TGGT1_217680 Uncharacterized protein in Toxoplasma gondii [S7V1J5]

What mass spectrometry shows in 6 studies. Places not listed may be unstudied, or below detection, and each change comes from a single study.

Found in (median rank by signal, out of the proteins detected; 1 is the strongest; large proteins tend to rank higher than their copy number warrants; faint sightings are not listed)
- cultured cells: #240 of 2600 (1 study)
- tachyzoites: #350 of 4400 (3 studies, 160 to 980)

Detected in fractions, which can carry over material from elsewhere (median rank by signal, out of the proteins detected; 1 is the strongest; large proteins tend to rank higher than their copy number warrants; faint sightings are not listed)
- tachyzoites, cytoskeleton: #100 of 980 (1 study)

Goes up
- Toxoplasma gondii infection vs uninfected [cultured human cells]: quantified only in infected (n=6)
- iron depletion (deferoxamine) vs control [Toxoplasma gondii GT1 tachyzoites purified from infected human foreskin fibroblast cultures]: 1.7× (n=3)